eukaryotic translation initiation factor 3 subunit C-like (XP_040513252.1) in Gallus gallus

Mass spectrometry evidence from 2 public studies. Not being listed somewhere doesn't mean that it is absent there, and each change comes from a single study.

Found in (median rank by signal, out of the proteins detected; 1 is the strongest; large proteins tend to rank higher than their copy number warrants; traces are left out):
- egg tooth | rank 370 of 1400 (1 study)
- upper beak epithelium | rank 410 of 1500 (1 study)
- DF-1 cells | rank 580 of 2800 (1 study)
- DF-1 cells (Gallus gallus with Infectious bursal disease virus) | rank 600 of 2900 (1 study)